**Caenorhabditis elegans btf-1 (BTAF (TBP-associated factor) homolog) [G5EF07]**

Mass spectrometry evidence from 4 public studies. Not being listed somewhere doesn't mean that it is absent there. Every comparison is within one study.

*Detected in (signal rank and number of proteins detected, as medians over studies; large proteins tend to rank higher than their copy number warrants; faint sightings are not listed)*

• young adult: rank 2400 of 5400 (1 study)
• whole organism: rank 2800 of 4500 (1 study)

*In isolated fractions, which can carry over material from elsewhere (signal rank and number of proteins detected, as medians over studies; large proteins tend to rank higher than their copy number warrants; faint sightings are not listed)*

• whole animal, insoluble fraction: rank 780 of 3900 (1 study)

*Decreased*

• insoluble protein aggregates from Caenorhabditis elegans | day 6 vs day 0, wild type | 1.9x (n=3)
• 1-day-old adult Caenorhabditis elegans sek-1 mutant worms | cisplatin (300 ug/ml, 6 h) vs untreated, in sek-1 mutants | 1.4x (n=4)

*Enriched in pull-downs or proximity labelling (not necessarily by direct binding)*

• streptavidin pull-downs of biotinylated proteins from whole Caenorhabditis elegans animals | DAF-16::TurboID pull-down in daf-2(e1370) vs control line pull-down | quantified only in DAF-16 daf-2 (n=3)